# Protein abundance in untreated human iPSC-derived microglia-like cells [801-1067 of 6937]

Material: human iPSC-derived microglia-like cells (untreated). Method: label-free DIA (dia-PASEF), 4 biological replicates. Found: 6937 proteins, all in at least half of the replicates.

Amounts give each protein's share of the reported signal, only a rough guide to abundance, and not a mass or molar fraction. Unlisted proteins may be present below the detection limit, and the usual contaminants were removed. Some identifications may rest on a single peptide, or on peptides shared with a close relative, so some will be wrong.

  HNRNPAB – Heterogeneous nuclear ribonucleoprotein A/B [Q99729] — 250 ppm
  ITGAM – Integrin alpha-M [P11215] — 250 ppm
  CAPZA2 – F-actin-capping protein subunit alpha-2 [P47755] — 250 ppm
  RTCB – RNA-splicing ligase RtcB homolog [Q9Y3I0] — 250 ppm
  VAV1 – Proto-oncogene vav [P15498] — 240 ppm
  CPNE1 – Copine-1 [Q99829] — 240 ppm
  SNU13 – NHP2-like protein 1 [P55769] — 240 ppm
  FTH1 – Ferritin heavy chain [P02794] — 240 ppm
  PSMC4 – 26S proteasome regulatory subunit 6B [P43686] — 240 ppm
  ITGB1 – Integrin beta-1 [P05556] — 240 ppm
  CYB5B – Cytochrome b5 type B [O43169] — 240 ppm
  MIDEAS – Mitotic deacetylase-associated SANT domain protein [Q6PJG2] — 240 ppm
  SNRPD2 – Small nuclear ribonucleoprotein Sm D2 [P62316] — 240 ppm
  CDC37 – Hsp90 co-chaperone Cdc37 [Q16543] — 240 ppm
  ARCN1 – Coatomer subunit delta [P48444] — 240 ppm
  ATAD3A – ATPase family AAA domain-containing protein 3A [Q9NVI7] — 240 ppm
  UAP1L1 – UDP-N-acetylhexosamine pyrophosphorylase-like protein 1 [Q3KQV9] — 240 ppm
  PSMD6 – 26S proteasome non-ATPase regulatory subunit 6 [Q15008] — 240 ppm
  PRPF19 – Pre-mRNA-processing factor 19 [Q9UMS4] — 240 ppm
  PCK2 – Phosphoenolpyruvate carboxykinase [GTP], mitochondrial [Q16822] — 240 ppm
  TPP2 – Tripeptidyl-peptidase 2 [P29144] — 240 ppm
  CST3 – Cystatin-C [P01034] — 240 ppm
  SNRNP70 – U1 small nuclear ribonucleoprotein 70 kDa [P08621] — 240 ppm
  CHCHD3 – MICOS complex subunit MIC19 [Q9NX63] — 240 ppm
  HVCN1 – Voltage-gated hydrogen channel 1 [Q96D96] — 240 ppm
  BUB3 – Mitotic checkpoint protein BUB3 [O43684] — 240 ppm
  LACTB – Serine beta-lactamase-like protein LACTB, mitochondrial [P83111] — 240 ppm
  QKI – KH domain-containing RNA-binding protein QKI [Q96PU8] — 230 ppm
  LIMS1 – LIM and senescent cell antigen-like-containing domain protein 1 [P48059] — 230 ppm
  HNRNPUL1 – Heterogeneous nuclear ribonucleoprotein U-like protein 1 [Q9BUJ2] — 230 ppm
  PARVG – Gamma-parvin [Q9HBI0] — 230 ppm
  RPA1 – Replication protein A 70 kDa DNA-binding subunit [P27694] — 230 ppm
  MTHFD1L – Monofunctional C1-tetrahydrofolate synthase, mitochondrial [Q6UB35] — 230 ppm
  SNX5 – Sorting nexin-5 [Q9Y5X3] — 230 ppm
  CISD1 – CDGSH iron-sulfur domain-containing protein 1 [Q9NZ45] — 230 ppm
  CD207 – C-type lectin domain family 4 member K [Q9UJ71] — 230 ppm
  RPS24 – Small ribosomal subunit protein eS24 [P62847] — 230 ppm
  RPL37A – Large ribosomal subunit protein eL43 [P61513] — 230 ppm
  SEC23A – Protein transport protein Sec23A [Q15436] — 230 ppm
  NDUFS7 – NADH dehydrogenase [ubiquinone] iron-sulfur protein 7, mitochondrial [O75251] — 230 ppm
  RAP2A – Ras-related protein Rap-2a [P10114] — 230 ppm
  UBE2N – Ubiquitin-conjugating enzyme E2 N [P61088] — 230 ppm
  HLA-DMA – HLA class II histocompatibility antigen, DM alpha chain [P28067] — 230 ppm
  CAPN1 – Calpain-1 catalytic subunit [P07384] — 230 ppm
  PLCB2 – 1-phosphatidylinositol 4,5-bisphosphate phosphodiesterase beta-2 [Q00722] — 230 ppm
  TRMT10C – tRNA methyltransferase 10 homolog C [Q7L0Y3] — 230 ppm
  API5 – Apoptosis inhibitor 5 [Q9BZZ5] — 230 ppm
  ENG – Endoglin [P17813] — 230 ppm
  PRDX4 – Peroxiredoxin-4 [Q13162] — 230 ppm
  GFPT2 – Glutamine--fructose-6-phosphate aminotransferase [isomerizing] 2 [O94808] — 230 ppm
  DPP3 – Dipeptidyl peptidase 3 [Q9NY33] — 220 ppm
  COX5B – Cytochrome c oxidase subunit 5B, mitochondrial [P10606] — 220 ppm
  SF3B3 – Splicing factor 3B subunit 3 [Q15393] — 220 ppm
  RPL36AL – Ribosomal protein eL42-like [Q969Q0] — 220 ppm
  LPXN – Leupaxin [O60711] — 220 ppm
  STXBP2 – Syntaxin-binding protein 2 [Q15833] — 220 ppm
  PRKCD – Protein kinase C delta type [Q05655] — 220 ppm
  CNPY3 – Protein canopy homolog 3 [Q9BT09] — 220 ppm
  DPM1 – Dolichol-phosphate mannosyltransferase subunit 1 [O60762] — 220 ppm
  STMN1 – Stathmin [P16949] — 220 ppm
  SF3B1 – Splicing factor 3B subunit 1 [O75533] — 220 ppm
  SH3BGRL3 – SH3 domain-binding glutamic acid-rich-like protein 3 [Q9H299] — 220 ppm
  ERO1A – ERO1-like protein alpha [Q96HE7] — 220 ppm
  ARHGAP1 – Rho GTPase-activating protein 1 [Q07960] — 220 ppm
  PLEKHO2 – Pleckstrin homology domain-containing family O member 2 [Q8TD55] — 220 ppm
  NAP1L4 – Nucleosome assembly protein 1-like 4 [Q99733] — 220 ppm
  GOT1 – Aspartate aminotransferase, cytoplasmic [P17174] — 220 ppm
  PACSIN2 – Protein kinase C and casein kinase substrate in neurons protein 2 [Q9UNF0] — 220 ppm
  SEC31A – Protein transport protein Sec31A [O94979] — 220 ppm
  HNRNPDL – Heterogeneous nuclear ribonucleoprotein D-like [O14979] — 220 ppm
  GCA – Grancalcin [P28676] — 220 ppm
  CHMP4B – Charged multivesicular body protein 4b [Q9H444] — 220 ppm
  LNPEP – Leucyl-cystinyl aminopeptidase [Q9UIQ6] — 220 ppm
  DDX41 – Probable ATP-dependent RNA helicase DDX41 [Q9UJV9] — 220 ppm
  UBE2D3 – Ubiquitin-conjugating enzyme E2 D3 [P61077] — 220 ppm
  ATP6V1D – V-type proton ATPase subunit D [Q9Y5K8] — 220 ppm
  IGF2BP3 – Insulin-like growth factor 2 mRNA-binding protein 3 [O00425] — 220 ppm
  GALE – UDP-glucose 4-epimerase [Q14376] — 220 ppm
  PPA2 – Inorganic pyrophosphatase 2, mitochondrial [Q9H2U2] — 210 ppm
  AHCYL2 – Adenosylhomocysteinase 3 [Q96HN2] — 210 ppm
  SLC25A13 – Electrogenic aspartate/glutamate antiporter SLC25A13, mitochondrial [Q9UJS0] — 210 ppm
  TMED5 – Transmembrane emp24 domain-containing protein 5 [Q9Y3A6] — 210 ppm
  MYO18A – Unconventional myosin-XVIIIa [Q92614] — 210 ppm
  CPQ – Carboxypeptidase Q [Q9Y646] — 210 ppm
  PSMD12 – 26S proteasome non-ATPase regulatory subunit 12 [O00232] — 210 ppm
  CALM1/CALM2/CALM3 – Calmodulin-1 [P0DP23] — 210 ppm
  PLXDC2 – Plexin domain-containing protein 2 [Q6UX71] — 210 ppm
  TBCA – Tubulin-specific chaperone A [O75347] — 210 ppm
  ELMO1 – Engulfment and cell motility protein 1 [Q92556] — 210 ppm
  RAB22A – Ras-related protein Rab-22A [Q9UL26] — 210 ppm
  H1-10 – Histone H1.10 [Q92522] — 210 ppm
  FKBP3 – Peptidyl-prolyl cis-trans isomerase FKBP3 [Q00688] — 210 ppm
  EIF3B – Eukaryotic translation initiation factor 3 subunit B [P55884] — 210 ppm
  VAPA – Vesicle-associated membrane protein-associated protein A [Q9P0L0] — 210 ppm
  LGALS9 – Galectin-9 [O00182] — 210 ppm
  PLA2G15 – Lysosomal phospholipase A and acyltransferase [Q8NCC3] — 210 ppm
  MYO1G – Unconventional myosin-Ig [B0I1T2] — 210 ppm
  BARGIN – Bargin [Q6ZT62] — 210 ppm
  RARS1 – Arginine--tRNA ligase, cytoplasmic [P54136] — 210 ppm
  GMPPB – Mannose-1-phosphate guanylyltransferase catalytic subunit beta [Q9Y5P6] — 210 ppm
  NAGLU – Alpha-N-acetylglucosaminidase [P54802] — 210 ppm
  EIF3E – Eukaryotic translation initiation factor 3 subunit E [P60228] — 210 ppm
  BIN1 – Myc box-dependent-interacting protein 1 [O00499] — 210 ppm
  ALDH18A1 – Delta-1-pyrroline-5-carboxylate synthase [P54886] — 210 ppm
  GYG1 – Glycogenin-1 [P46976] — 210 ppm
  SNRPA1 – U2 small nuclear ribonucleoprotein A' [P09661] — 210 ppm
  RDH11 – Retinol dehydrogenase 11 [Q8TC12] — 210 ppm
  TOR1AIP1 – Torsin-1A-interacting protein 1 [Q5JTV8] — 200 ppm
  GMFG – Glia maturation factor gamma [O60234] — 200 ppm
  HSPA1L – Heat shock 70 kDa protein 1-like [P34931] — 200 ppm
  NIPSNAP2 – Protein NipSnap homolog 2 [O75323] — 200 ppm
  TXNDC17 – Thioredoxin domain-containing protein 17 [Q9BRA2] — 200 ppm
  PSMA5 – Proteasome subunit alpha type-5 [P28066] — 200 ppm
  PYGB – Glycogen phosphorylase, brain form [P11216] — 200 ppm
  EIF3F – Eukaryotic translation initiation factor 3 subunit F [O00303] — 200 ppm
  PPP1R7 – Protein phosphatase 1 regulatory subunit 7 [Q15435] — 200 ppm
  ALYREF – THO complex subunit 4 [Q86V81] — 200 ppm
  EEF1D – Elongation factor 1-delta [P29692] — 200 ppm
  DDX39B – Spliceosome RNA helicase DDX39B [Q13838] — 200 ppm
  SNRNP200 – U5 small nuclear ribonucleoprotein 200 kDa helicase [O75643] — 200 ppm
  ARPC5L – Actin-related protein 2/3 complex subunit 5-like protein [Q9BPX5] — 200 ppm
  PSMD13 – 26S proteasome non-ATPase regulatory subunit 13 [Q9UNM6] — 200 ppm
  GDI1 – Rab GDP dissociation inhibitor alpha [P31150] — 200 ppm
  FGL2 – Fibroleukin [Q14314] — 200 ppm
  PSMC6 – 26S proteasome regulatory subunit 10B [P62333] — 200 ppm
  GNAI3 – Guanine nucleotide-binding protein G(i) subunit alpha-3 [P08754] — 200 ppm
  NDUFB4 – NADH dehydrogenase [ubiquinone] 1 beta subcomplex subunit 4 [O95168] — 200 ppm
  NIPSNAP3A – Protein NipSnap homolog 3A [Q9UFN0] — 200 ppm
  ESD – S-formylglutathione hydrolase [P10768] — 200 ppm
  CSE1L – Exportin-2 [P55060] — 200 ppm
  AP1G1 – AP-1 complex subunit gamma-1 [O43747] — 200 ppm
  FDPS – Farnesyl pyrophosphate synthase [P14324] — 200 ppm
  SUMO3 – Small ubiquitin-related modifier 3 [P55854] — 200 ppm
  ATP5MJ – ATP synthase F(0) complex subunit j, mitochondrial [P56378] — 200 ppm
  PRPS1 – Ribose-phosphate pyrophosphokinase 1 [P60891] — 200 ppm
  RBM14 – RNA-binding protein 14 [Q96PK6] — 200 ppm
  CBR1 – Carbonyl reductase [NADPH] 1 [P16152] — 200 ppm
  ETF1 – Eukaryotic peptide chain release factor subunit 1 [P62495] — 200 ppm
  DNM1L – Dynamin-1-like protein [O00429] — 200 ppm
  SURF4 – Surfeit locus protein 4 [O15260] — 190 ppm
  SNX3 – Sorting nexin-3 [O60493] — 190 ppm
  PRKAR2A – cAMP-dependent protein kinase type II-alpha regulatory subunit [P13861] — 190 ppm
  USO1 – General vesicular transport factor p115 [O60763] — 190 ppm
  PAK2 – Serine/threonine-protein kinase PAK 2 [Q13177] — 190 ppm
  DAZAP1 – DAZ-associated protein 1 [Q96EP5] — 190 ppm
  ASL – Argininosuccinate lyase [P04424] — 190 ppm
  SACM1L – Phosphatidylinositol-3-phosphatase SAC1 [Q9NTJ5] — 190 ppm
  SEC61B – Protein transport protein Sec61 subunit beta [P60468] — 190 ppm
  PREX1 – Phosphatidylinositol 3,4,5-trisphosphate-dependent Rac exchanger 1 protein [Q8TCU6] — 190 ppm
  U2AF1 – Splicing factor U2AF 35 kDa subunit [Q01081] — 190 ppm
  SEPTIN2 – Septin-2 [Q15019] — 190 ppm
  MMP14 – Matrix metalloproteinase-14 [P50281] — 190 ppm
  LSM4 – U6 snRNA-associated Sm-like protein LSm4 [Q9Y4Z0] — 190 ppm
  ARHGAP45 – Rho GTPase-activating protein 45 [Q92619] — 190 ppm
  ATP5F1D – ATP synthase F(1) complex subunit delta, mitochondrial [P30049] — 190 ppm
  AKR7L – Aflatoxin B1 aldehyde reductase member 4 [Q8NHP1] — 190 ppm
  NDUFA9 – NADH dehydrogenase [ubiquinone] 1 alpha subcomplex subunit 9, mitochondrial [Q16795] — 190 ppm
  PABPN1 – Polyadenylate-binding protein 2 [Q86U42] — 190 ppm
  OAT – Ornithine aminotransferase, mitochondrial [P04181] — 190 ppm
  GATD3 – Glutamine amidotransferase-like class 1 domain-containing protein 3, mitochondrial [P0DPI2] — 190 ppm
  RBM8A – RNA-binding protein 8A [Q9Y5S9] — 190 ppm
  UBE2K – Ubiquitin-conjugating enzyme E2 K [P61086] — 190 ppm
  RRBP1 – Ribosome-binding protein 1 [Q9P2E9] — 190 ppm
  GET3 – ATPase GET3 [O43681] — 190 ppm
  EPB41L2 – Band 4.1-like protein 2 [O43491] — 190 ppm
  TXNDC5 – Thioredoxin domain-containing protein 5 [Q8NBS9] — 190 ppm
  EIF6 – Eukaryotic translation initiation factor 6 [P56537] — 190 ppm
  DOCK10 – Dedicator of cytokinesis protein 10 [Q96BY6] — 190 ppm
  SKAP2 – Src kinase-associated phosphoprotein 2 [O75563] — 190 ppm
  ATP5IF1 – ATPase inhibitor, mitochondrial [Q9UII2] — 190 ppm
  RENBP – N-acylglucosamine 2-epimerase [P51606] — 190 ppm
  KARS1 – Lysine--tRNA ligase [Q15046] — 190 ppm
  PDCD6 – Programmed cell death protein 6 [O75340] — 190 ppm
  WAS – Actin nucleation-promoting factor WAS [P42768] — 190 ppm
  LSP1 – Lymphocyte-specific protein 1 [P33241] — 190 ppm
  RPL19 – Large ribosomal subunit protein eL19 [P84098] — 180 ppm
  TARDBP – TAR DNA-binding protein 43 [Q13148] — 180 ppm
  TMPO – Lamina-associated polypeptide 2, isoforms beta/gamma [P42167] — 180 ppm
  AHSA1 – Activator of 90 kDa heat shock protein ATPase homolog 1 [O95433] — 180 ppm
  LARS1 – Leucine--tRNA ligase, cytoplasmic [Q9P2J5] — 180 ppm
  EHD2 – EH domain-containing protein 2 [Q9NZN4] — 180 ppm
  SEC22B – Vesicle-trafficking protein SEC22b [O75396] — 180 ppm
  ENTPD1 – Ectonucleoside triphosphate diphosphohydrolase 1 [P49961] — 180 ppm
  PPIL1 – Peptidyl-prolyl cis-trans isomerase-like 1 [Q9Y3C6] — 180 ppm
  TPM4 – Tropomyosin alpha-4 chain [P67936] — 180 ppm
  IARS2 – Isoleucine--tRNA ligase, mitochondrial [Q9NSE4] — 180 ppm
  PRKACG – cAMP-dependent protein kinase catalytic subunit gamma [P22612] — 180 ppm
  ALDH1A1 – Aldehyde dehydrogenase 1A1 [P00352] — 180 ppm
  SNRPE – Small nuclear ribonucleoprotein E [P62304] — 180 ppm
  NIT2 – Omega-amidase NIT2 [Q9NQR4] — 180 ppm
  AMPD2 – AMP deaminase 2 [Q01433] — 180 ppm
  COX6C – Cytochrome c oxidase subunit 6C [P09669] — 180 ppm
  LETM1 – Mitochondrial proton/calcium exchanger protein [O95202] — 180 ppm
  CAD – Multifunctional protein CAD [P27708] — 180 ppm
  LMNB2 – Lamin-B2 [Q03252] — 180 ppm
  HNRNPH3 – Heterogeneous nuclear ribonucleoprotein H3 [P31942] — 180 ppm
  CPNE8 – Copine-8 [Q86YQ8] — 180 ppm
  MYL6B – Myosin light chain 6B [P14649] — 180 ppm
  PABPC4 – Polyadenylate-binding protein 4 [Q13310] — 180 ppm
  SEC11A – Signal peptidase complex catalytic subunit SEC11A [P67812] — 180 ppm
  EIF2S3 – Eukaryotic translation initiation factor 2 subunit 3 [P41091] — 180 ppm
  NOP58 – Nucleolar protein 58 [Q9Y2X3] — 180 ppm
  GRHPR – Glyoxylate reductase/hydroxypyruvate reductase [Q9UBQ7] — 180 ppm
  ARHGAP25 – Rho GTPase-activating protein 25 [P42331] — 180 ppm
  PSMD7 – 26S proteasome non-ATPase regulatory subunit 7 [P51665] — 180 ppm
  PPCS – Phosphopantothenate--cysteine ligase [Q9HAB8] — 180 ppm
  PAK1 – Serine/threonine-protein kinase PAK 1 [Q13153] — 180 ppm
  UBTF – Nucleolar transcription factor 1 [P17480] — 180 ppm
  RPL28 – Large ribosomal subunit protein eL28 [P46779] — 170 ppm
  LST1 – Leukocyte-specific transcript 1 protein [O00453] — 170 ppm
  SRM – Spermidine synthase [P19623] — 170 ppm
  MANBA – Beta-mannosidase [O00462] — 170 ppm
  SUCLA2 – Succinate--CoA ligase [ADP-forming] subunit beta, mitochondrial [Q9P2R7] — 170 ppm
  FMNL1 – Formin-like protein 1 [O95466] — 170 ppm
  SYPL1 – Synaptophysin-like protein 1 [Q16563] — 170 ppm
  PSMB2 – Proteasome subunit beta type-2 [P49721] — 170 ppm
  FAH – Fumarylacetoacetase [P16930] — 170 ppm
  SEC24C – Protein transport protein Sec24C [P53992] — 170 ppm
  AGA – N(4)-(beta-N-acetylglucosaminyl)-L-asparaginase [P20933] — 170 ppm
  PPP2R2A – Serine/threonine-protein phosphatase 2A 55 kDa regulatory subunit B alpha isoform [P63151] — 170 ppm
  GLS – Glutaminase kidney isoform, mitochondrial [O94925] — 170 ppm
  SNRPD1 – Small nuclear ribonucleoprotein Sm D1 [P62314] — 170 ppm
  EPB41L3 – Band 4.1-like protein 3 [Q9Y2J2] — 170 ppm
  TRA2A – Transformer-2 protein homolog alpha [Q13595] — 170 ppm
  DTYMK – Thymidylate kinase [P23919] — 170 ppm
  PSMD8 – 26S proteasome non-ATPase regulatory subunit 8 [P48556] — 170 ppm
  MAGOH/MAGOHB – Protein mago nashi homolog [P61326] — 170 ppm
  PLCH1 – 1-phosphatidylinositol 4,5-bisphosphate phosphodiesterase eta-1 [Q4KWH8] — 170 ppm
  ARF5 – ADP-ribosylation factor 5 [P84085] — 170 ppm
  ERLIN2 – Erlin-2 [O94905] — 170 ppm
  OTULINL – Inactive ubiquitin thioesterase OTULINL [Q9NUU6] — 170 ppm
  LTC4S – Leukotriene C4 synthase [Q16873] — 170 ppm
  SDF2L1 – Stromal cell-derived factor 2-like protein 1 [Q9HCN8] — 170 ppm
  PPP2R1A – Serine/threonine-protein phosphatase 2A 65 kDa regulatory subunit A alpha isoform [P30153] — 170 ppm
  TOP1 – DNA topoisomerase 1 [P11387] — 170 ppm
  LAMA2 – Laminin subunit alpha-2 [P24043] — 170 ppm
  BIN2 – Bridging integrator 2 [Q9UBW5] — 170 ppm
  SEC23B – Protein transport protein Sec23B [Q15437] — 170 ppm
  OSTF1 – Osteoclast-stimulating factor 1 [Q92882] — 170 ppm
  ECHDC1 – Ethylmalonyl-CoA decarboxylase [Q9NTX5] — 170 ppm
  ARL1 – ADP-ribosylation factor-like protein 1 [P40616] — 170 ppm
  IGF2BP1 – Insulin-like growth factor 2 mRNA-binding protein 1 [Q9NZI8] — 170 ppm
  SSB – Lupus La protein [P05455] — 160 ppm
  ADAM10 – Disintegrin and metalloproteinase domain-containing protein 10 [O14672] — 160 ppm
  TMED2 – Transmembrane emp24 domain-containing protein 2 [Q15363] — 160 ppm
  TES – Testin [Q9UGI8] — 160 ppm
  PRKCA – Protein kinase C alpha type [P17252] — 160 ppm
  MNDA – Myeloid cell nuclear differentiation antigen [P41218] — 160 ppm
  PRKAA1 – 5'-AMP-activated protein kinase catalytic subunit alpha-1 [Q13131] — 160 ppm
  RAB21 – Ras-related protein Rab-21 [Q9UL25] — 160 ppm
  PTGS1 – Prostaglandin G/H synthase 1 [P23219] — 160 ppm
  SDCBP – Syntenin-1 [O00560] — 160 ppm
  HS1BP3 – HCLS1-binding protein 3 [Q53T59] — 160 ppm
  CEP128 – Centrosomal protein of 128 kDa [Q6ZU80] — 160 ppm
  HNRNPA0 – Heterogeneous nuclear ribonucleoprotein A0 [Q13151] — 160 ppm
  MCCC2 – Methylcrotonoyl-CoA carboxylase beta chain, mitochondrial [Q9HCC0] — 160 ppm
  SERBP1 – SERPINE1 mRNA-binding protein 1 [Q8NC51] — 160 ppm
  DYNC1I2 – Cytoplasmic dynein 1 intermediate chain 2 [Q13409] — 160 ppm
  OXCT1 – Succinyl-CoA:3-ketoacid coenzyme A transferase 1, mitochondrial [P55809] — 160 ppm
  EIF2S1 – Eukaryotic translation initiation factor 2 subunit 1 [P05198] — 160 ppm
  DDX6 – Probable ATP-dependent RNA helicase DDX6 [P26196] — 160 ppm
  RPP38 – Ribonuclease P protein subunit p38 [P78345] — 160 ppm
  STT3B – Dolichyl-diphosphooligosaccharide--protein glycosyltransferase subunit STT3B [Q8TCJ2] — 160 ppm
  PI4K2A – Phosphatidylinositol 4-kinase type 2-alpha [Q9BTU6] — 160 ppm
  LRRC47 – Leucine-rich repeat-containing protein 47 [Q8N1G4] — 160 ppm
  UBE2M – NEDD8-conjugating enzyme Ubc12 [P61081] — 160 ppm
  PPA1 – Inorganic pyrophosphatase [Q15181] — 160 ppm